## Coactivator associated arginine methyltransferase 1 (CARM1) in Chlorocebus sabaeus [A0A0D9R3L0]

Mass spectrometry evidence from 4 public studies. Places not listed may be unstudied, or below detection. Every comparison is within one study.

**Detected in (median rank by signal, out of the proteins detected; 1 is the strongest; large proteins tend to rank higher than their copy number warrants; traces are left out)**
Vero E6 cells (Chlorocebus sabaeus with Severe acute respiratory syndrome coronavirus 2); rank 1300 of 4400 (3 studies, 800 to 1400)
Vero E6 cells; rank 1700 of 6100 (1 study)
COS-7 cells; rank 2100 of 7900 (1 study)